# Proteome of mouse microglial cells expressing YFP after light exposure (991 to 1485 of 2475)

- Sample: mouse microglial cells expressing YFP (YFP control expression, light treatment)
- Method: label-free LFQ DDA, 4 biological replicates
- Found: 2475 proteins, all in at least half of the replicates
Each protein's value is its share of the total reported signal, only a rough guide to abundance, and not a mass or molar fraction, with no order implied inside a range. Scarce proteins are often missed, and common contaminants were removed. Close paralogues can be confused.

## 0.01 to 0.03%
symbol,protein
Aatf,Protein AATF
Abcb7,"Iron-sulfur clusters transporter ABCB7, mitochondrial"
Abcd3,ATP-binding cassette sub-family D member 3
Abr,Active breakpoint cluster region-related protein
Acad9,"Complex I assembly factor ACAD9, mitochondrial"
Acads,"Short-chain specific acyl-CoA dehydrogenase, mitochondrial"
Acadsb,"Short/branched chain specific acyl-CoA dehydrogenase, mitochondrial"
Acot13,Acyl-coenzyme A thioesterase 13
Acot9/Acot10,"Acyl-coenzyme A thioesterase 9, mitochondrial"
Acp1,Low molecular weight phosphotyrosine protein phosphatase
Adgre1,Adhesion G protein-coupled receptor E1
Adissp,Adipose-secreted signaling protein
Adpgk,ADP-dependent glucokinase
Adss2,Adenylosuccinate synthetase isozyme 2
Agk,"Acylglycerol kinase, mitochondrial"
Ak2,"Adenylate kinase 2, mitochondrial"
Alg5,Dolichyl-phosphate beta-glucosyltransferase
Anapc1,Anaphase-promoting complex subunit 1
Anp32a,Acidic leucine-rich nuclear phosphoprotein 32 family member A
Anxa7,Annexin A7
Ap1b1,AP-1 complex subunit beta-1
Ap1g1,AP-1 complex subunit gamma-1
Ap1s1,AP-1 complex subunit sigma-1A
Ap2a2,AP-2 complex subunit alpha-2
Ap3b1,AP-3 complex subunit beta-1
Ap3d1,AP-3 complex subunit delta-1
Apmap,Adipocyte plasma membrane-associated protein
Arf5,ADP-ribosylation factor 5
Arf6,ADP-ribosylation factor 6
Arfgef2,Brefeldin A-inhibited guanine nucleotide-exchange protein 2
Arhgef2,Rho guanine nucleotide exchange factor 2
Arhgef6,Rho guanine nucleotide exchange factor 6
Arl6ip5,PRA1 family protein 3
Arl8a,ADP-ribosylation factor-like protein 8A
Arrb2,Beta-arrestin-2
Asah1,Acid ceramidase
Atl3,Atlastin-3
Atp5f1e,"ATP synthase F(1) complex subunit epsilon, mitochondrial"
Atp5pd,"ATP synthase peripheral stalk subunit d, mitochondrial"
Atp6v0a1,V-type proton ATPase 116 kDa subunit a 1
Atp6v1d,V-type proton ATPase subunit D
Atp6v1e1,V-type proton ATPase subunit E 1
Atxn10,Ataxin-10
Banf1,Barrier-to-autointegration factor
Baz1b,Tyrosine-protein kinase BAZ1B
Bcap29,B-cell receptor-associated protein 29
Bcat2,"Branched-chain-amino-acid aminotransferase, mitochondrial"
Bccip,BRCA2 and CDKN1A-interacting protein
Bpnt1,"3'(2'),5'-bisphosphate nucleotidase 1"
Brd2,Bromodomain-containing protein 2
Brox,BRO1 domain-containing protein BROX
Bysl,Bystin
Cab39,Calcium-binding protein 39
Caprin1,Caprin-1
Carm1,Histone-arginine methyltransferase CARM1
Cars1,"Cysteine--tRNA ligase, cytoplasmic"
Cask,Peripheral plasma membrane protein CASK
Cat,Catalase
Ccar1,Cell division cycle and apoptosis regulator protein 1
Ccdc47,PAT complex subunit CCDC47
Cd36,Platelet glycoprotein 4
Cd81,CD81 antigen
Cds2,Phosphatidate cytidylyltransferase 2
Cebpz,CCAAT/enhancer-binding protein zeta
Celf1,CUGBP Elav-like family member 1
Cenpv,Centromere protein V
Chordc1,Cysteine and histidine-rich domain-containing protein 1
Ciao1,Probable cytosolic iron-sulfur protein assembly protein CIAO1
Cisd1,CDGSH iron-sulfur domain-containing protein 1
Ckap4,Cytoskeleton-associated protein 4
Ckap5,Cytoskeleton-associated protein 5
Cluh,Clustered mitochondria protein homolog
Cmpk1,UMP-CMP kinase
Cnot7,CCR4-NOT transcription complex subunit 7
Comt,Catechol O-methyltransferase
Coro1b,Coronin-1B
Cox6b1,Cytochrome c oxidase subunit 6B1
Cpne3,Copine-3
Cpsf3,Cleavage and polyadenylation specificity factor subunit 3
Crlf3,Cytokine receptor-like factor 3
Cstf1,Cleavage stimulation factor subunit 1
Ctsl,Procathepsin L
Ctss,Cathepsin S
Cul3,Cullin-3
Cul4b,Cullin-4B
Cwc27,Spliceosome-associated protein CWC27 homolog
Cyc1,"Cytochrome c1, heme protein, mitochondrial"
Cyfip1,Cytoplasmic FMR1-interacting protein 1
Cyp20a1,Cytochrome P450 20A1
Dab2,Disabled homolog 2
Dazap1,DAZ-associated protein 1
Dbi,Acyl-CoA-binding protein
Dcakd,Dephospho-CoA kinase domain-containing protein
Ddx17,Probable ATP-dependent RNA helicase DDX17
Ddx20,Probable ATP-dependent RNA helicase DDX20
Ddx31,ATP-dependent DNA helicase DDX31
Ddx42,ATP-dependent RNA helicase DDX42
Ddx52,Probable ATP-dependent RNA helicase DDX52
Ddx54,ATP-dependent RNA helicase DDX54
Dip2b,Disco-interacting protein 2 homolog B
Dlat,"Dihydrolipoyllysine-residue acetyltransferase component of pyruvate dehydrogenase complex, mitochondrial"
Dlg1,Disks large homolog 1
Dnaja1,DnaJ homolog subfamily A member 1
Dnajc10,DnaJ homolog subfamily C member 10
Dnajc11,DnaJ homolog subfamily C member 11
Dnajc2,DnaJ homolog subfamily C member 2
Dnm2,Dynamin-2
Dock2,Dedicator of cytokinesis protein 2
Dpm1,Dolichol-phosphate mannosyltransferase subunit 1
Dpp3,Dipeptidyl peptidase 3
Drg1,Developmentally-regulated GTP-binding protein 1
Drg2,Developmentally-regulated GTP-binding protein 2
Dus3l,tRNA-dihydrouridine(47) synthase [NAD(P)(+)]-like
Dusp3,Dual specificity protein phosphatase 3
Dynlt1,Dynein light chain Tctex-type 1
Edc4,Enhancer of mRNA-decapping protein 4
Eed,Polycomb protein EED
Efhd2,EF-hand domain-containing protein D2
Eif2b4,Translation initiation factor eIF2B subunit delta
Eif2b5,Translation initiation factor eIF2B subunit epsilon
Eloc,Elongin-C
Elp1,Elongator complex protein 1
Emc1,ER membrane protein complex subunit 1
Emc2,ER membrane protein complex subunit 2
Emc3,ER membrane protein complex subunit 3
Emg1,Ribosomal RNA small subunit methyltransferase NEP1
Eml2,Echinoderm microtubule-associated protein-like 2
Epb41l2,Band 4.1-like protein 2
Ephx1,Epoxide hydrolase 1
Erp44,Endoplasmic reticulum resident protein 44
Exosc2,Exosome complex component RRP4
Farsa,Phenylalanine--tRNA ligase alpha subunit
Fcer1g,High affinity immunoglobulin epsilon receptor subunit gamma
Fip1l1,Pre-mRNA 3'-end-processing factor FIP1
Flnb,Filamin-B
Fmnl1,Formin-like protein 1
Fth1,Ferritin heavy chain
Fundc2,FUN14 domain-containing protein 2
Fxr1,RNA-binding protein FXR1
Fyttd1,UAP56-interacting factor
Gapvd1,GTPase-activating protein and VPS9 domain-containing protein 1
Gbe1,"1,4-alpha-glucan-branching enzyme"
Gclm,Glutamate--cysteine ligase regulatory subunit
Gemin5,Gem-associated protein 5
Gfm1,"Elongation factor G, mitochondrial"
Ghitm,Growth hormone-inducible transmembrane protein
Glmp,Glycosylated lysosomal membrane protein
Glrx3,Glutaredoxin-3
Glyr1,Cytokine-like nuclear factor N-PAC
Gmps,GMP synthase [glutamine-hydrolyzing]
Gnai3,Guanine nucleotide-binding protein G(i) subunit alpha-3
Gnl1,Guanine nucleotide-binding protein-like 1
Gnl2,Nucleolar GTP-binding protein 2
Gnpda1,Glucosamine-6-phosphate deaminase 1
Gnpnat1,Glucosamine 6-phosphate N-acetyltransferase
Gpatch4,G patch domain-containing protein 4
Gpt,Alanine aminotransferase 1
Gpx4,Phospholipid hydroperoxide glutathione peroxidase GPX4
Gsdmd,Gasdermin-D
Gtpbp1,GTP-binding protein 1
Gys1,"Glycogen [starch] synthase, muscle"
H2ax/H2ac21,Histone H2AX
Hacd3,Very-long-chain (3R)-3-hydroxyacyl-CoA dehydratase 3
Hadha,"Trifunctional enzyme subunit alpha, mitochondrial"
Hcls1,Hematopoietic lineage cell-specific protein
Hdac2,Histone deacetylase 2
Hdlbp,Vigilin
Hm13,Signal peptide peptidase
Hnrnpul2,Heterogeneous nuclear ribonucleoprotein U-like protein 2
Hp1bp3,Heterochromatin protein 1-binding protein 3
Hsd17b4,Peroxisomal multifunctional enzyme type 2
Hspa14,Heat shock 70 kDa protein 14
Htatsf1,17S U2 SnRNP complex component HTATSF1
Iars2,"Isoleucine--tRNA ligase, mitochondrial"
Icam1,Intercellular adhesion molecule 1
Ifitm3,Interferon-induced transmembrane protein 3
Ifrd1,Interferon-related developmental regulator 1
Igf2bp3,Insulin-like growth factor 2 mRNA-binding protein 3
Ik,Protein Red
Immt,MICOS complex subunit Mic60
Impa1,Inositol monophosphatase 1
Impa2,Inositol monophosphatase 2
Ipo4,Importin-4
Ipo9,Importin-9
Itga4,Integrin alpha-4
Itgb1,Integrin beta-1
Jmjd6,Bifunctional arginine demethylase and lysyl-hydroxylase JMJD6
Kctd12,BTB/POZ domain-containing protein KCTD12
Khdrbs1,"KH domain-containing, RNA-binding, signal transduction-associated protein 1"
Khsrp,Far upstream element-binding protein 2
Klhdc4,Kelch domain-containing protein 4
Knop1,Lysine-rich nucleolar protein 1
Kpna2,Importin subunit alpha-1
Kpna3,Importin subunit alpha-4
Kpna4,Importin subunit alpha-3
Kpna6,Importin subunit alpha-7
Lasp1,LIM and SH3 domain protein 1
Leo1,RNA polymerase-associated protein LEO1
Lilrb4a,Leukocyte immunoglobulin-like receptor subfamily B member 4A
Lman2,Vesicular integral-membrane protein VIP36
Lmf2,Lipase maturation factor 2
Lrpap1,Alpha-2-macroglobulin receptor-associated protein
Lsg1,Large subunit GTPase 1 homolog
Lsm12,Protein LSM12
Lyz2,Lysozyme C-2
Map2k3,Dual specificity mitogen-activated protein kinase kinase 3
Mapk1,Mitogen-activated protein kinase 1
Mcts1,Malignant T-cell-amplified sequence 1
Mesd,LRP chaperone MESD
Metap1,Methionine aminopeptidase 1
Mlec,Malectin
Mmut,"Methylmalonyl-CoA mutase, mitochondrial"
Mndal,Myeloid cell nuclear differentiation antigen-like protein
Mov10,Putative helicase MOV-10
Mri1,Methylthioribose-1-phosphate isomerase
Mrps33,Small ribosomal subunit protein mS33
Mrps5,Small ribosomal subunit protein uS5m
Msh2,DNA mismatch repair protein Msh2
Msh6,DNA mismatch repair protein Msh6
mt-Co3,Cytochrome c oxidase subunit 3
Myef2,Myelin expression factor 2
Myl12b/Myl9,Myosin regulatory light chain 12B
Myo1d,Unconventional myosin-Id
Myof,Myoferlin
Naa10/Naa11,N-alpha-acetyltransferase 10
Naa16,"N-alpha-acetyltransferase 16, NatA auxiliary subunit"
Naa25,"N-alpha-acetyltransferase 25, NatB auxiliary subunit"
Nans,N-acetylneuraminate-9-phosphate synthase
Nap1l4,Nucleosome assembly protein 1-like 4
Napa,Alpha-soluble NSF attachment protein
Ncapd2,Condensin complex subunit 1
Ncbp1,Nuclear cap-binding protein subunit 1
Ncf4,Neutrophil cytosol factor 4
Nckap1l,Nck-associated protein 1-like
Ncstn,Nicastrin
Ndufs2,"NADH dehydrogenase [ubiquinone] iron-sulfur protein 2, mitochondrial"
Niban2,Protein Niban 2
Nle1,Notchless protein homolog 1
Nmi,N-myc-interactor
Noc2l,Nucleolar complex protein 2 homolog
Noc3l,Nucleolar complex protein 3 homolog
Noc4l,Nucleolar complex protein 4 homolog
Nol10,Nucleolar protein 10
Nol11,Nucleolar protein 11
Nomo1,BOS complex subunit NOMO1
Nop53,Ribosome biogenesis protein NOP53
Npm3,Nucleoplasmin-3
Nup107,Nuclear pore complex protein Nup107
Nup155,Nuclear pore complex protein Nup155
Nup37,Nucleoporin Nup37
Nup50,Nuclear pore complex protein Nup50
Nup98,Nuclear pore complex protein Nup98-Nup96
Nutf2,Nuclear transport factor 2
Ola1,Obg-like ATPase 1
Osbp,Oxysterol-binding protein 1
Pacc1,Proton-activated chloride channel
Pak2,Serine/threonine-protein kinase PAK 2
Pc,"Pyruvate carboxylase, mitochondrial"
Pck2,"Phosphoenolpyruvate carboxykinase [GTP], mitochondrial"
Pcnx1,Pecanex-like protein 1
Pdcd6,Programmed cell death protein 6
Pdcd6ip,Programmed cell death 6-interacting protein
Pds5a,Sister chromatid cohesion protein PDS5 homolog A
Pelo,Protein pelota homolog
Pepd,Xaa-Pro dipeptidase
Picalm,Phosphatidylinositol-binding clathrin assembly protein
Pinx1,PIN2/TERF1-interacting telomerase inhibitor 1
Pitpnb,Phosphatidylinositol transfer protein beta isoform
Plod1,"Procollagen-lysine,2-oxoglutarate 5-dioxygenase 1"
Pls3,Plastin-3
Plxnb2,Plexin-B2
Pml,Protein PML
Pmpca,Mitochondrial-processing peptidase subunit alpha
Pnn,Pinin
Pno1,RNA-binding protein PNO1
Pnpt1,"Polyribonucleotide nucleotidyltransferase 1, mitochondrial"
Polr1b,DNA-directed RNA polymerase I subunit RPA2
Ppat,Amidophosphoribosyltransferase
Ppig,Peptidyl-prolyl cis-trans isomerase G
Ppm1f,Protein phosphatase 1F
Ppp1ca,Serine/threonine-protein phosphatase PP1-alpha catalytic subunit
Ppp1cb,Serine/threonine-protein phosphatase PP1-beta catalytic subunit
Ppp2r1b,Serine/threonine-protein phosphatase 2A 65 kDa regulatory subunit A beta isoform
Ppp2r5c,Serine/threonine-protein phosphatase 2A 56 kDa regulatory subunit gamma isoform
Ppp5c,Serine/threonine-protein phosphatase 5
Prdx5,"Peroxiredoxin-5, mitochondrial"
Prkcd,Protein kinase C delta type
Prkcsh,Glucosidase 2 subunit beta
Prmt5,Protein arginine N-methyltransferase 5
Prp4k,Serine/threonine-protein kinase PRP4 homolog
Prpf38b,Pre-mRNA-splicing factor 38B
Prpsap2,Phosphoribosyl pyrophosphate synthase-associated protein 2
Psmc3,26S proteasome regulatory subunit 6A
Psmc6,26S proteasome regulatory subunit 10B
Psmd14,26S proteasome non-ATPase regulatory subunit 14
Psmd4,26S proteasome non-ATPase regulatory subunit 4
Psme1,Proteasome activator complex subunit 1
Psme3,Proteasome activator complex subunit 3
Psmg1,Proteasome assembly chaperone 1
Psmg2,Proteasome assembly chaperone 2
Ptgs1,Prostaglandin G/H synthase 1
Ptk2b,Protein-tyrosine kinase 2-beta
Ptma,Prothymosin alpha
Ptrh2,"Peptidyl-tRNA hydrolase 2, mitochondrial"
Puf60,Poly(U)-binding-splicing factor PUF60
Pwp2,Periodic tryptophan protein 2 homolog
Pygb,"Glycogen phosphorylase, brain form"
Rab5a,Ras-related protein Rab-5A
Ranbp3,Ran-binding protein 3
Rangap1,Ran GTPase-activating protein 1
Rbm14,RNA-binding protein 14
Rbm3,RNA-binding protein 3
Rbmxl1,"RNA binding motif protein, X-linked-like-1"
Rdh11,Retinol dehydrogenase 11
Rdx,Radixin
Rexo4,RNA exonuclease 4
Rfc5,Replication factor C subunit 5
Rheb,GTP-binding protein Rheb
Riok1,Serine/threonine-protein kinase RIO1
Riox1,Ribosomal oxygenase 1
Rpf1,Ribosome production factor 1
Rpl7l1,Large ribosomal subunit protein uL30-like 1
Rragc/Rragd,Ras-related GTP-binding protein C
Rrm1,Ribonucleoside-diphosphate reductase large subunit
Rrm2,Ribonucleoside-diphosphate reductase subunit M2
Rrp15,RRP15-like protein
Rybp,RING1 and YY1-binding protein
S100a10,Protein S100-A10
Sacm1l,Phosphatidylinositol-3-phosphatase SAC1
Samm50,Sorting and assembly machinery component 50 homolog
Scamp2,Secretory carrier-associated membrane protein 2
Sec11a,Signal peptidase complex catalytic subunit SEC11A
Sec23b,Protein transport protein Sec23B
Sec31a,Protein transport protein Sec31A
Sec62,Translocation protein SEC62
Senp3,Sentrin-specific protease 3
Septin11,Septin-11
Sh3pxd2b,SH3 and PX domain-containing protein 2B
Skic8,Superkiller complex protein 8
Slc16a1,Monocarboxylate transporter 1
Slc1a5,Neutral amino acid transporter B(0)
Slc25a1,"Tricarboxylate transport protein, mitochondrial"
Slc2a1,"Solute carrier family 2, facilitated glucose transporter member 1"
Slc37a2,Glucose-6-phosphate exchanger SLC37A2
Slc4a7,Sodium bicarbonate cotransporter 3
Slc7a6,Y+L amino acid transporter 2
Slk,STE20-like serine/threonine-protein kinase
Sltm,SAFB-like transcription modulator
Smarca4,SWI/SNF-related matrix-associated actin-dependent regulator of chromatin subfamily A member 4
Smc4,Structural maintenance of chromosomes protein 4
Smpdl3b,Acid sphingomyelinase-like phosphodiesterase 3b
Sms,Spermine synthase
Smu1,WD40 repeat-containing protein SMU1
Snrpf,Small nuclear ribonucleoprotein F
Snx5,Sorting nexin-5
Spcs3,Signal peptidase complex subunit 3
Sqor,"Sulfide:quinone oxidoreductase, mitochondrial"
Srpra,Signal recognition particle receptor subunit alpha
Srprb,Signal recognition particle receptor subunit beta
Ssbp1,"Single-stranded DNA-binding protein, mitochondrial"
Stat1,Signal transducer and activator of transcription 1
Stt3b,Dolichyl-diphosphooligosaccharide--protein glycosyltransferase subunit STT3B
Stxbp3,Syntaxin-binding protein 3
Sucla2,"Succinate--CoA ligase [ADP-forming] subunit beta, mitochondrial"
Supt5h,Transcription elongation factor SPT5
Surf6,Surfeit locus protein 6
Syk,Tyrosine-protein kinase SYK
Sympk,Symplekin
Tap1,Antigen peptide transporter 1
Tbc1d15,TBC1 domain family member 15
Tbl3,Transducin beta-like protein 3
Tcerg1,Transcription elongation regulator 1
Thop1,Thimet oligopeptidase
Tigar,"Fructose-2,6-bisphosphatase TIGAR"
Timm13,Mitochondrial import inner membrane translocase subunit Tim13
Tiprl,TIP41-like protein
Tlr13,Toll-like receptor 13
Tm9sf3,Transmembrane 9 superfamily member 3
Tma16,Translation machinery-associated protein 16
Tmed4,Transmembrane emp24 domain-containing protein 4
Tmem11,"Transmembrane protein 11, mitochondrial"
Tmpo,"Lamina-associated polypeptide 2, isoforms beta/delta/epsilon/gamma"
Tmx3,Protein disulfide-isomerase TMX3
Tnfaip8l2,Tumor necrosis factor alpha-induced protein 8-like protein 2
Tomm70,Mitochondrial import receptor subunit TOM70
Tor1aip1,Torsin-1A-interacting protein 1
Trim25,E3 ubiquitin/ISG15 ligase TRIM25
Trmt10c,tRNA methyltransferase 10 homolog C
Trmt61a,tRNA (adenine(58)-N(1))-methyltransferase catalytic subunit TRMT61A
Txndc5,Thioredoxin domain-containing protein 5
U2surp,U2 snRNP-associated SURP motif-containing protein
Ubap2l,Ubiquitin-associated protein 2-like
Ube2d3/Ube2d2/Ube2d2b,Ubiquitin-conjugating enzyme E2 D3
Ubtf,Nucleolar transcription factor 1
Ubxn4,UBX domain-containing protein 4
Uchl1,Ubiquitin carboxyl-terminal hydrolase isozyme L1
Uchl3,Ubiquitin carboxyl-terminal hydrolase isozyme L3
Uchl5,Ubiquitin carboxyl-terminal hydrolase isozyme L5
Upf1,Regulator of nonsense transcripts 1
Uqcrfs1,"Cytochrome b-c1 complex subunit Rieske, mitochondrial"
Uso1,General vesicular transport factor p115
Usp15,Ubiquitin carboxyl-terminal hydrolase 15
Usp4,Ubiquitin carboxyl-terminal hydrolase 4
Utp14a,U3 small nucleolar RNA-associated protein 14 homolog A
Utp15,U3 small nucleolar RNA-associated protein 15 homolog
Utp18,U3 small nucleolar RNA-associated protein 18 homolog
Utp20,Small subunit processome component 20 homolog
Utp23,rRNA-processing protein UTP23 homolog
Utp3,Something about silencing protein 10
Vapa,Vesicle-associated membrane protein-associated protein A
Vcl,Vinculin
Vps13c,Intermembrane lipid transfer protein VPS13C
Vrk1,Serine/threonine-protein kinase VRK1
Vwa5a,von Willebrand factor A domain-containing protein 5A
Washc4,WASH complex subunit 4
Wbp11,WW domain-binding protein 11
Wdr3,WD repeat-containing protein 3
Wdr5,WD repeat-containing protein 5
Wdr75,WD repeat-containing protein 75
Wdr82,WD repeat-containing protein 82
Xpo5,Exportin-5
Xrn2,5'-3' exoribonuclease 2
Yars1,"Tyrosine--tRNA ligase, cytoplasmic"
Yars2,"Tyrosine--tRNA ligase, mitochondrial"
Ykt6,Synaptobrevin homolog YKT6
Zc3h18,Zinc finger CCCH domain-containing protein 18

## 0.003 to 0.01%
symbol,protein
Afg3l2,Mitochondrial inner membrane m-AAA protease component AFG3L2
Agps,"Alkyldihydroxyacetonephosphate synthase, peroxisomal"
Ahctf1,Protein ELYS
Arhgef1,Rho guanine nucleotide exchange factor 1
Atad1,Outer mitochondrial transmembrane helix translocase
Brd4,Bromodomain-containing protein 4
Camk2d,Calcium/calmodulin-dependent protein kinase type II subunit delta
Cd86,T-lymphocyte activation antigen CD86
Cdk11b,Cyclin-dependent kinase 11B
Clic4,Chloride intracellular channel protein 4
Cnpy3,Protein canopy homolog 3
Cope,Coatomer subunit epsilon
Cops6,COP9 signalosome complex subunit 6
Cul1,Cullin-1
Ddx1,ATP-dependent RNA helicase DDX1
Dhrs7b,Dehydrogenase/reductase SDR family member 7B
Ehd4,EH domain-containing protein 4
Elac2,Zinc phosphodiesterase ELAC protein 2
Erap1,Endoplasmic reticulum aminopeptidase 1
Exosc7,Exosome complex exonuclease RRP42
Fcgr2,Low affinity immunoglobulin gamma Fc region receptor II
Fxr2,RNA-binding protein FXR2
Gcat,"2-amino-3-ketobutyrate coenzyme A ligase, mitochondrial"
Gna13,Guanine nucleotide-binding protein subunit alpha-13
Gnl3l,Guanine nucleotide-binding protein-like 3-like protein
Hells,Lymphocyte-specific helicase
Ints3,Integrator complex subunit 3
Ktn1,Kinectin
Ly9,T-lymphocyte surface antigen Ly-9
Macf1,"Microtubule-actin cross-linking factor 1, isoforms 1/2/3/4"
Map4,Microtubule-associated protein 4
Mindy1,Ubiquitin carboxyl-terminal hydrolase MINDY-1
Myo1c,Unconventional myosin-Ic
Naa40,N-alpha-acetyltransferase 40
Nemf,Ribosome quality control complex subunit NEMF
Nisch,Nischarin
Nudcd1,NudC domain-containing protein 1
Nup133,Nuclear pore complex protein Nup133
Nup160,Nuclear pore complex protein Nup160
P4ha1,Prolyl 4-hydroxylase subunit alpha-1
Pabpn1,Polyadenylate-binding protein 2
Parp3,Protein mono-ADP-ribosyltransferase PARP3
Phf6,PHD finger protein 6
Pi4k2a,Phosphatidylinositol 4-kinase type 2-alpha
Polr2h,"DNA-directed RNA polymerases I, II, and III subunit RPABC3"
Ppp4r3a,Serine/threonine-protein phosphatase 4 regulatory subunit 3A
Ppp6c,Serine/threonine-protein phosphatase 6 catalytic subunit
Preb,Guanine nucleotide-exchange factor SEC12
Pura,Transcriptional activator protein Pur-alpha
Rraga,Ras-related GTP-binding protein A
Safb,Scaffold attachment factor B1
Sart1,U4/U6.U5 tri-snRNP-associated protein 1
Sdf2l1,Stromal cell-derived factor 2-like protein 1
Sdhc,"Succinate dehydrogenase cytochrome b560 subunit, mitochondrial"
Smyd5,Protein-lysine N-trimethyltransferase SMYD5
Snu13,NHP2-like protein 1
Snx27,Sorting nexin-27
Son,Protein SON
Tbrg4,FAST kinase domain-containing protein 4
Tdrkh,Tudor and KH domain-containing protein
Tram1,Translocating chain-associated membrane protein 1
Trpv2,Transient receptor potential cation channel subfamily V member 2
Twf1,Twinfilin-1
Usp10,Ubiquitin carboxyl-terminal hydrolase 10
Usp39,Ubiquitin carboxyl-terminal hydrolase 39
Usp5,Ubiquitin carboxyl-terminal hydrolase 5
Wdr26,WD repeat-containing protein 26
Xdh,Xanthine dehydrogenase/oxidase
Xrcc5,X-ray repair cross-complementing protein 5